**gcn2 eIF-2-alpha kinase GCN2, Schizosaccharomyces pombe**

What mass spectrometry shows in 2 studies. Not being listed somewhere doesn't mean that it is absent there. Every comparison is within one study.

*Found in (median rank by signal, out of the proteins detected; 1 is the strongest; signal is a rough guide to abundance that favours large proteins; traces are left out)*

  cultured cells	rank 2400 of 3600 (1 study)

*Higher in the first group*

  phosphate-free medium for 8 h vs before starvation — Schizosaccharomyces pombe whole-cell lysates — 1.5-fold
  phosphate-free medium for 12 h vs before starvation — Schizosaccharomyces pombe whole-cell lysates — 1.7-fold
  phosphate-free medium for 24 h vs before starvation — Schizosaccharomyces pombe whole-cell lysates — 2-fold